== Rattus norvegicus Ldlrad3 (Low-density lipoprotein receptor class A domain-containing protein 3) [F1LXB2] ==

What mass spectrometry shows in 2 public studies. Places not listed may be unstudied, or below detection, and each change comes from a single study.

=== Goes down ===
* 7-day myotubes vs undifferentiated myoblasts [membrane-enriched fraction of rat L6 myoblast cell line differentiated into myotubes]: 1.6x (n=3)

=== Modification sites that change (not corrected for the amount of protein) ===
* S299 phosphorylation (F1LXB2): hyperosmotic stress vs untreated [differentiated rat L6 myotubes]: 2.4x higher (n=3)
* S302 phosphorylation (F1LXB2): hyperosmotic stress vs untreated [differentiated rat L6 myotubes]: 2.4x higher (n=3)